Leaf proteome of field-grown Brassica rapa accessions pooled across three climatic field sites (1 to 275 of 3861)

Leaves were taken from twelve Brassica rapa accessions, covering Chinese cabbage, pak choi and root turnip, grown at a subarctic, a temperate and a subtropical field site. Plants were harvested at a comparable stage, when heads or turnips had nearly reached full size. Proteins were identified against the B. rapa reference genome, and this page combines all accessions and sites into one leaf profile.

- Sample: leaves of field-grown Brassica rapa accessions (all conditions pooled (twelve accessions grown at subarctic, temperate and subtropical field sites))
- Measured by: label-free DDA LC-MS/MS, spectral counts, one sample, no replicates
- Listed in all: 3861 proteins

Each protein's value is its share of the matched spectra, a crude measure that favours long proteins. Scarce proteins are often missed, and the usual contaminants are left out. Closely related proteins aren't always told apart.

XP_033138923.1 (ribulose bisphosphate carboxylase large chain): 4.2%; XP_033138924.1 (ATP synthase subunit beta, chloroplastic): 1.6%; XP_009139778.1 (ribulose bisphosphate carboxylase small chain F1, chloroplastic isoform X2): 1.6%; XP_033145352.1 (ribulose bisphosphate carboxylase/oxygenase activase, chloroplastic): 0.84%; XP_009122634.1 (ferredoxin-dependent glutamate synthase 1, chloroplastic/mitochondrial): 0.82%; XP_033129857.1 (ATP synthase subunit alpha, chloroplastic): 0.73%; XP_009104416.3 (lipoxygenase 2, chloroplastic): 0.67%; XP_009101913.2 (fructose-bisphosphate aldolase 2, chloroplastic): 0.62%; XP_009116754.2 (transketolase-1, chloroplastic isoform X1): 0.62%; XP_009132682.1 (chaperone protein ClpC1, chloroplastic): 0.62%; XP_009147437.1 (beta carbonic anhydrase 1, chloroplastic): 0.57%; XP_009107645.1 (glyceraldehyde-3-phosphate dehydrogenase GAPB, chloroplastic): 0.57%; XP_009122772.2 (probable mediator of RNA polymerase II transcription subunit 37e): 0.56%; XP_009125119.1 (glycine dehydrogenase (decarboxylating) 1, mitochondrial): 0.55%; XP_018509301.1 (ruBisCO large subunit-binding protein subunit beta, chloroplastic): 0.52%; XP_033142527.1 (ATP synthase subunit beta-3, mitochondrial): 0.51%; XP_009126216.2 (5-methyltetrahydropteroyltriglutamate--homocysteine methyltransferase 1): 0.5%; XP_009124670.2 (phosphoglycerate kinase 1, chloroplastic): 0.46%; XP_009103638.2 (ruBisCO large subunit-binding protein subunit alpha, chloroplastic): 0.46%; XP_009112310.1 (oxygen-evolving enhancer protein 1-1, chloroplastic): 0.41%; XP_009137440.2 (heat shock 70 kDa protein 6, chloroplastic): 0.41%; XP_009146368.2 ((S)-2-hydroxy-acid oxidase GLO1-like isoform X2): 0.39%.
XP_009143574.1 (bifunctional enolase 2/transcriptional activator): 0.39%; XP_009139135.1 (sedoheptulose-1,7-bisphosphatase, chloroplastic isoform X1): 0.38%; XP_009132042.2 (serine hydroxymethyltransferase 1, mitochondrial): 0.38%; XP_009114920.1 (phosphoribulokinase, chloroplastic): 0.38%; XP_033140392.1 (myrosinase): 0.37%; XP_009129918.2 (elongation factor 2): 0.37%; XP_018515537.2 (myrosinase-binding protein 2 isoform X1): 0.37%; XP_009132761.2 (mediator of RNA polymerase II transcription subunit 37f): 0.36%; XP_009110581.2 (glyceraldehyde-3-phosphate dehydrogenase, cytosolic): 0.35%; XP_033144159.1 (2-Cys peroxiredoxin BAS1, chloroplastic): 0.35%; XP_009113607.1 (chlorophyll a-b binding protein CP26, chloroplastic): 0.35%; XP_033129882.1 (photosystem II CP47 reaction center protein): 0.33%; XP_009148556.2 (glyceraldehyde-3-phosphate dehydrogenase GAPA2, chloroplastic isoform X1): 0.33%; XP_009106322.2 (adenosylhomocysteinase 2): 0.32%; XP_009125243.2 (fructose-bisphosphate aldolase 8, cytosolic): 0.32%; XP_033129010.1 (myrosinase-binding protein 2): 0.31%; XP_009104562.1 (V-type proton ATPase catalytic subunit A): 0.3%; XP_009130001.1 (vegetative storage protein 2): 0.3%; XP_009134158.1 (ATP synthase subunit delta, chloroplastic): 0.28%; XP_033146880.1 (malate dehydrogenase 1, mitochondrial isoform X1): 0.28%; XP_009110244.1 (ferredoxin--NADP reductase, leaf isozyme 2, chloroplastic): 0.28%; XP_009106410.1 (protein disulfide isomerase-like 1-2): 0.27%.
XP_009145116.1 (annexin D1): 0.27%; XP_009119303.2 (malate dehydrogenase 1, cytoplasmic): 0.27%; XP_009114554.1 (ATP synthase gamma chain 1, chloroplastic): 0.27%; XP_009131215.2 (NADP-dependent malic enzyme 2): 0.27%; XP_009147560.1 (GDSL esterase/lipase At1g54020 isoform X1): 0.26%; XP_009112283.2 (ferredoxin--NADP reductase, leaf isozyme 1, chloroplastic): 0.26%; XP_033134037.1 (elongation factor Tu, chloroplastic-like): 0.25%; XP_009144204.2 (elongation factor 1-alpha 1 isoform X1): 0.25%; XP_033148194.1 (UTP--glucose-1-phosphate uridylyltransferase 2): 0.25%; XP_033144419.1 (probable inactive chitinase-like protein LaCIC isoform X2): 0.25%; XP_009125344.2 (actin-7): 0.25%; XP_009115985.1 (monodehydroascorbate reductase 1, peroxisomal): 0.24%; XP_009105314.1 (ATP-dependent zinc metalloprotease FTSH 1, chloroplastic): 0.24%; XP_009149539.1 (catalase-3 isoform X1): 0.24%; XP_009142225.1 (cysteine synthase, chloroplastic/chromoplastic): 0.23%; XP_009147686.1 (beta-D-glucopyranosyl abscisate beta-glucosidase): 0.23%; XP_009146084.1 (jacalin-related lectin 35): 0.23%; XP_033131956.1 (V-type proton ATPase subunit B3): 0.23%; XP_009140523.1 (leucine aminopeptidase 1): 0.22%; XP_009106678.1 (phosphoglycerate kinase 3, cytosolic): 0.22%; XP_009110692.2 (aminomethyltransferase, mitochondrial): 0.22%; XP_018512209.2 (ADP,ATP carrier protein 2, mitochondrial-like): 0.22%.
XP_009148185.1 (chloroplast stem-loop binding protein of 41 kDa b, chloroplastic isoform X1): 0.22%; XP_009132345.2 (heat shock protein 90-2): 0.22%; XP_009115281.1 (phospholipase D alpha 2): 0.21%; XP_009124979.1 (probable ribose-5-phosphate isomerase 3, chloroplastic): 0.21%; XP_009108017.1 (glutamine synthetase, chloroplastic): 0.21%; XP_009139165.1 (triosephosphate isomerase, cytosolic): 0.21%; XP_009116878.1 (peptidyl-prolyl cis-trans isomerase CYP20-3, chloroplastic): 0.21%; XP_009127460.1 (cytosolic isocitrate dehydrogenase): 0.21%; XP_009136209.1 (serine--glyoxylate aminotransferase): 0.21%; XP_009104047.1 (probable glucan endo-1,3-beta-glucosidase BG3): 0.21%; XP_009110107.2 (glutamate--glyoxylate aminotransferase 1): 0.21%; XP_009143639.1 (ubiquitin-NEDD8-like protein RUB2): 0.21%; XP_033139892.1 (beta carbonic anhydrase 1, chloroplastic): 0.2%; XP_009114588.2 (probable plastid-lipid-associated protein 1, chloroplastic): 0.2%; XP_009144265.1 (ATP-dependent zinc metalloprotease FTSH 2, chloroplastic): 0.2%; XP_009102622.1 (plastid-lipid-associated protein 6, chloroplastic): 0.2%; XP_033146019.1 (14-3-3-like protein GF14 psi): 0.2%; XP_009117434.2 (triosephosphate isomerase, chloroplastic): 0.2%; XP_009107836.1 (beta-amylase 5): 0.19%; XP_009123055.1 (photosystem II 22 kDa protein, chloroplastic): 0.19%; NP_001288806.1 (trypsin inhibitor B precursor): 0.19%; XP_009116090.1 (fructose-1,6-bisphosphatase 1, chloroplastic): 0.19%.
XP_009107492.1 (fructose-1,6-bisphosphatase, cytosolic): 0.19%; XP_033138926.1 (photosystem II protein D1): 0.19%; XP_009105069.1 (glycerate dehydrogenase HPR, peroxisomal): 0.19%; XP_009125300.1 (14-3-3-like protein GF14 lambda): 0.19%; XP_009123448.2 (cysteine proteinase RD21A): 0.19%; XP_009142075.2 (phosphoenolpyruvate carboxylase 2): 0.18%; XP_009146433.2 (eukaryotic initiation factor 4A-1): 0.18%; XP_009136694.1 (linolenate hydroperoxide lyase, chloroplastic): 0.18%; XP_009144554.1 (glutathione S-transferase F3): 0.18%; XP_009136177.2 (aconitate hydratase 3, mitochondrial): 0.18%; XP_009111256.1 (photosystem I reaction center subunit II-1, chloroplastic): 0.18%; PEC-2 (Thioredoxin H-type): 0.18%; XP_009102403.1 (glucose-1-phosphate adenylyltransferase small subunit, chloroplastic): 0.18%; XP_009105269.1 (probable lactoylglutathione lyase, chloroplastic): 0.18%; XP_009105984.1 (kunitz trypsin inhibitor 4): 0.17%; XP_009146999.1 (probable 2,3-bisphosphoglycerate-independent phosphoglycerate mutase 2): 0.17%; XP_009135620.1 (presequence protease 1, chloroplastic/mitochondrial): 0.17%; XP_009137776.1 (endoplasmin homolog): 0.17%; XP_009129390.1 (50S ribosomal protein L12-1, chloroplastic): 0.17%; XP_009142435.1 (fructose-bisphosphate aldolase 5, cytosolic): 0.17%; XP_009110113.1 (probable phosphoglucomutase, cytoplasmic 1): 0.17%; XP_009144841.2 (TSK-associating protein 1 isoform X2): 0.17%.
XP_009137236.1 (cystine lyase CORI3): 0.17%; XP_009113053.2 (elongation factor G, chloroplastic): 0.17%; XP_009113128.1 (photosystem I chlorophyll a/b-binding protein 3-1, chloroplastic): 0.17%; XP_009148003.1 (dihydrolipoyl dehydrogenase 1, mitochondrial): 0.17%; XP_009127518.1 (ribulose bisphosphate carboxylase small chain 1B, chloroplastic): 0.16%; XP_009135882.1 (chaperonin CPN60, mitochondrial): 0.16%; XP_033143494.1 (enoyl-[acyl-carrier-protein] reductase): 0.16%; XP_009125355.1 (malate dehydrogenase 2, glyoxysomal): 0.16%; XP_009141679.1 (uncharacterized protein At2g37660, chloroplastic): 0.16%; XP_009149443.1 (glutathione S-transferase DHAR1, mitochondrial): 0.16%; XP_033137766.1 (2-Cys peroxiredoxin BAS1-like, chloroplastic): 0.16%; XP_009118162.1 (aspartic proteinase A1): 0.15%; XP_009138636.2 (chloroplast stem-loop binding protein of 41 kDa a, chloroplastic): 0.15%; XP_009136468.1 (ribulose-5-phosphate-3-epimerase, chloroplastic): 0.15%; XP_009107967.1 (glycine cleavage system H protein 3, mitochondrial): 0.15%; XP_009110169.1 (protein disulfide isomerase-like 1-1): 0.15%; XP_009127921.1 (kunitz trypsin inhibitor 2): 0.15%; XP_009110694.2 (putative lactoylglutathione lyase): 0.15%; NP_001288883.1 (nitrilase 2-like): 0.14%; XP_009147254.1 (pyruvate, phosphate dikinase 1, chloroplastic): 0.14%; XP_009109027.1 (venom phosphodiesterase 2): 0.14%; XP_009133827.1 (glutathione S-transferase F8, chloroplastic): 0.14%.
XP_009148034.1 (L-ascorbate peroxidase 1, cytosolic isoform X1): 0.14%; XP_009102665.1 (photosystem I reaction center subunit III, chloroplastic): 0.14%; XP_009140848.1 (superoxide dismutase): 0.14%; XP_009146298.1 (protein DJ-1 homolog A): 0.14%; XP_009131981.1 (histone H4): 0.14%; XP_009143253.1 (chlorophyll a-b binding protein CP29.3, chloroplastic): 0.14%; XP_009120906.2 (glucose-1-phosphate adenylyltransferase large subunit 1, chloroplastic): 0.14%; XP_009116142.1 (glutathione reductase, chloroplastic): 0.14%; XP_009114497.1 (oxygen-evolving enhancer protein 3-2, chloroplastic): 0.14%; XP_009118302.2 (probable elongation factor 1-gamma 1): 0.14%; XP_009134342.1 (thioredoxin M2, chloroplastic isoform X1): 0.14%; XP_033132446.1 (serine hydroxymethyltransferase 4): 0.13%; XP_009134426.1 (glutathione S-transferase F3): 0.13%; XP_009149012.1 (chlorophyll a-b binding protein CP24, chloroplastic): 0.13%; XP_009112393.1 (peptidyl-prolyl cis-trans isomerase): 0.13%; XP_018512513.2 (jacalin-related lectin 22): 0.13%; XP_009109634.2 (chlorophyll a-b binding protein 1, chloroplastic): 0.13%; NP_001288977.1 (oxygen-evolving enhancer protein 3-1, chloroplastic): 0.13%; XP_009123155.1 (cell division control protein 48 homolog A): 0.13%; XP_009149947.1 (alpha-glucan phosphorylase 2, cytosolic): 0.13%; XP_009135234.1 (endochitinase CH25): 0.13%; XP_009108777.1 (LL-diaminopimelate aminotransferase, chloroplastic): 0.13%.
XP_009135878.1 (glutathione reductase, cytosolic): 0.12%; XP_033129383.1 (photosystem II D2 protein): 0.12%; XP_009122581.2 (assimilatory sulfite reductase (ferredoxin), chloroplastic): 0.12%; XP_009126509.1 (calmodulin): 0.12%; XP_009147682.1 (TSK-associating protein 1 isoform X1): 0.12%; XP_009104576.2 (14-3-3-like protein GF14 omega): 0.12%; XP_009110081.2 (aldehyde dehydrogenase family 2 member B7, mitochondrial): 0.12%; XP_009150411.1 (glutamate-1-semialdehyde 2,1-aminomutase, chloroplastic): 0.12%; XP_009134472.1 (S-adenosylmethionine synthase): 0.12%; XP_009140530.1 (NADP-dependent glyceraldehyde-3-phosphate dehydrogenase): 0.12%; XP_009147982.2 (puromycin-sensitive aminopeptidase isoform X1): 0.12%; XP_009143146.1 (fasciclin-like arabinogalactan protein 8): 0.12%; XP_009108190.2 (glycerophosphodiester phosphodiesterase GDPDL3): 0.12%; XP_018511143.2 (5-methyltetrahydropteroyltriglutamate--homocysteine methyltransferase 1): 0.12%; XP_009130972.1 (polygalacturonase inhibitor 2): 0.12%; XP_009149525.1 (dehydrin ERD10): 0.12%; XP_009103246.1 (14-3-3-like protein GF14 epsilon): 0.12%; XP_009146750.2 (clathrin heavy chain 1 isoform X2): 0.12%; XP_009132800.2 (40S ribosomal protein S3-2): 0.11%; XP_009138497.2 (31 kDa ribonucleoprotein, chloroplastic): 0.11%; XP_009132756.1 (glutathione S-transferase F9): 0.11%; XP_009131811.1 (20 kDa chaperonin, chloroplastic): 0.11%.
XP_009133847.1 (glutathione S-transferase U5): 0.11%; XP_009101721.2 (tubulin beta-4 chain): 0.11%; XP_009147436.2 (peptidyl-prolyl cis-trans isomerase CYP38, chloroplastic): 0.11%; XP_009128001.1 (ATPase 2, plasma membrane-type): 0.11%; XP_009126483.1 (aspartate aminotransferase, chloroplastic): 0.11%; XP_009127424.1 (leucine aminopeptidase 2, chloroplastic): 0.11%; XP_009117783.1 (probable mitochondrial-processing peptidase subunit beta, mitochondrial): 0.11%; XP_009132066.1 (malate dehydrogenase): 0.11%; XP_009147836.1 (formate--tetrahydrofolate ligase): 0.11%; XP_009146386.2 (pectinesterase/pectinesterase inhibitor 3): 0.11%; XP_009126300.1 (ATP synthase subunit b', chloroplastic): 0.11%; XP_009140273.1 (fructose-bisphosphate aldolase 1, chloroplastic): 0.11%; XP_009152136.1 (heat shock protein 90-5, chloroplastic): 0.11%; XP_009122716.1 (adenosine kinase 2): 0.11%; XP_009147556.1 (epithiospecifier protein): 0.11%; XP_009127928.1 (40S ribosomal protein SA): 0.11%; XP_009121784.1 (thioredoxin M2, chloroplastic): 0.11%; XP_009112002.2 (calnexin homolog 1): 0.11%; XP_009112921.2 (succinate--CoA ligase): 0.11%; XP_009105077.2 (lipoxygenase 2, chloroplastic): 0.1%; XP_009119522.1 (UPF0603 protein At1g54780, chloroplastic): 0.1%; XP_009125404.1 (chlorophyll a-b binding protein CP29.1, chloroplastic): 0.1%.
XP_009145858.2 (actin-2): 0.1%; XP_009127905.1 (patellin-1): 0.1%; XP_009110617.2 (V-type proton ATPase subunit C): 0.1%; XP_009117781.1 (uncharacterized protein LOC103842866): 0.1%; XP_009136388.1 (photosystem II stability/assembly factor HCF136, chloroplastic): 0.1%; XP_009136680.1 (thaumatin-like protein 1): 0.1%; XP_009125418.1 (pyridoxal 5'-phosphate synthase subunit PDX1.3): 0.1%; XP_009115505.1 (NADPH-dependent alkenal/one oxidoreductase, chloroplastic): 0.1%; XP_009138817.1 (transketolase-1, chloroplastic): 0.1%; XP_009122796.1 (uncharacterized protein At5g02240): 0.1%; XP_009148172.1 (calreticulin-2): 0.1%; XP_009128410.1 (3-isopropylmalate dehydrogenase, chloroplastic): 0.1%; XP_009106273.1 (dehydrin ERD14): 0.099%; XP_009146970.1 (chlorophyll a-b binding protein CP29.2, chloroplastic): 0.098%; XP_009103710.2 (histone H2B.3): 0.098%; XP_009124223.1 (phosphoglycolate phosphatase 1A, chloroplastic): 0.098%; XP_009101359.2 (60S ribosomal protein L7-2): 0.098%; XP_009113450.2 (60S ribosomal protein L3-1): 0.098%; XP_009149762.1 (peroxidase 34): 0.098%; NP_001288904.1 (uncharacterized protein LOC103836019): 0.097%; XP_009118698.1 (thioredoxin M-type, chloroplastic): 0.097%; XP_009129588.1 (peroxiredoxin Q, chloroplastic isoform X2): 0.096%.
XP_009110801.1 (2,3-bisphosphoglycerate-independent phosphoglycerate mutase 1): 0.096%; XP_009121704.1 (mitochondrial phosphate carrier protein 3, mitochondrial): 0.095%; XP_009129019.1 (altered inheritance of mitochondria protein 21 isoform X1): 0.095%; XP_009103726.2 (protein MET1, chloroplastic): 0.095%; XP_009112909.1 (monodehydroascorbate reductase, chloroplastic/mitochondrial): 0.094%; XP_009146912.2 (60S ribosomal protein L4-1): 0.094%; XP_009133378.2 (ribulose bisphosphate carboxylase/oxygenase activase, chloroplastic isoform X1): 0.094%; XP_018509544.2 (cystine lyase CORI3 isoform X1): 0.094%; XP_009149912.1 (chlorophyll a-b binding protein 4, chloroplastic): 0.093%; XP_009121459.1 (glutathione S-transferase DHAR3, chloroplastic): 0.092%; XP_009136394.1 (calcium sensing receptor, chloroplastic): 0.092%; XP_009107159.1 (probable mitochondrial-processing peptidase subunit alpha-1, mitochondrial): 0.091%; XP_009125825.1 (NADP-dependent malic enzyme 2): 0.091%; XP_009147593.1 (heat shock 70 kDa protein 14): 0.09%; XP_009113074.1 (probable serine/threonine-protein kinase kinX): 0.09%; XP_009126047.1 (chaperone protein ClpB3, chloroplastic): 0.09%; XP_009102355.1 (proteasome subunit alpha type-6-B): 0.09%; XP_009138342.1 (catalase-2): 0.09%; XP_009150388.1 (nucleoside diphosphate kinase II, chloroplastic): 0.09%; XP_009109070.1 (photosystem I reaction center subunit IV A, chloroplastic): 0.089%; XP_009119064.1 (ATP-dependent zinc metalloprotease FTSH 8, chloroplastic): 0.088%; XP_009120598.1 (protein disulfide isomerase-like 1-4): 0.088%.
XP_009127244.1 (low-temperature-induced 65 kDa protein isoform X1): 0.088%; XP_009107244.1 (tubulin alpha-2 chain isoform X1): 0.087%; XP_009134286.1 (plastid lipid-associated protein 1, chloroplastic): 0.087%; XP_009115555.2 (D-3-phosphoglycerate dehydrogenase 1, chloroplastic): 0.087%; XP_009118209.3 (alpha-glucan water dikinase 1, chloroplastic): 0.086%; XP_009145157.1 (40S ribosomal protein S18): 0.085%; XP_009133577.1 (plasma membrane-associated cation-binding protein 1): 0.085%; XP_009113451.1 (GDSL esterase/lipase At5g03610): 0.085%; XP_009149267.1 (probable calcium-binding protein CML27): 0.084%; XP_009109451.1 (PLAT domain-containing protein 1): 0.083%; XP_009132687.2 (pyruvate dehydrogenase E1 component subunit beta-1, mitochondrial): 0.083%; XP_033148320.1 (aminopeptidase M1): 0.083%; XP_009134784.1 (pathogenesis-related protein PR-4): 0.082%; XP_009149259.2 (guanine nucleotide-binding protein subunit beta-like protein): 0.082%; XP_009111917.1 (30S ribosomal protein S1, chloroplastic): 0.082%; XP_033147611.1 (COP1-interactive protein 1): 0.082%; XP_009149177.2 (alanine aminotransferase 1, mitochondrial): 0.081%; XP_009134120.1 (thylakoid lumenal 29 kDa protein, chloroplastic): 0.081%; XP_009107139.1 (phosphoglucomutase, chloroplastic isoform X2): 0.081%; XP_009132917.2 (chaperonin CPN60, mitochondrial): 0.081%; XP_009151928.1 (chlorophyll a-b binding protein 2.4, chloroplastic): 0.08%; XP_009130330.1 (NADPH-dependent oxidoreductase 2-alkenal reductase): 0.08%.
NP_001288937.1 (nucleoside diphosphate kinase 1-like): 0.08%; XP_009109605.1 (elongation factor 1-delta 1 isoform X1): 0.08%; XP_009132912.1 (3-ketoacyl-CoA thiolase 2, peroxisomal): 0.08%; XP_009109323.1 (60S ribosomal protein L8-3): 0.08%; XP_009136123.2 (60S ribosomal protein L5-1 isoform X1): 0.079%; XP_009138693.1 (ribosome-recycling factor, chloroplastic): 0.079%; XP_009113962.2 (alcohol dehydrogenase class-3-like isoform X1): 0.079%; XP_009115997.1 (pyruvate kinase 1, cytosolic): 0.079%; NP_001288901.1 (alcohol dehydrogenase class-P): 0.079%; XP_009150393.2 (adenylate kinase 4): 0.078%; XP_009106958.1 (proteasome subunit alpha type-5-A): 0.078%.

Rubisco and its activase, chloroplast ATP synthase and Calvin cycle enzymes dominate, alongside photorespiratory enzymes such as glycine dehydrogenase, glycolate oxidase and serine hydroxymethyltransferase, as expected for photosynthetic leaf tissue. Myrosinase and myrosinase-binding proteins rank highly, reflecting the glucosinolate–myrosinase defence system typical of Brassicaceae. The entries annotated as mediator of RNA polymerase II subunits follow an Arabidopsis naming convention for HSP70-family chaperones, so they probably reflect chaperone abundance rather than transcription machinery.